## ubiquilin 4 (UBQLN4), Sus scrofa

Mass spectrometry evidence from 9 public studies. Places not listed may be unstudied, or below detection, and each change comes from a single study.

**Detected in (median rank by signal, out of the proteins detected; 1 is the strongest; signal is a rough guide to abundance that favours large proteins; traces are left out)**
- pancreatic ductal organoids — rank 1100 of 8300 (1 study)
- granulosa cells — rank 1300 of 4300 (1 study)
- pancreas — rank 2300 of 6500 (2 studies, 950 to 3700)
- distal colon — rank 1900 of 3200 (1 study)
- longissimus dorsi muscle — rank 2700 of 5100 (1 study)
- endometrium — rank 2900 of 5100 (1 study)
- left ventricle — rank 3000 of 5000 (1 study)
- caudate nucleus — rank 3200 of 5100 (1 study)
- right atrium — rank 3200 of 5200 (1 study)
- right ventricle — rank 3200 of 5000 (1 study)
- cerebral cortex — rank 3200 of 4600 (1 study)
- left atrium — rank 3400 of 5200 (1 study)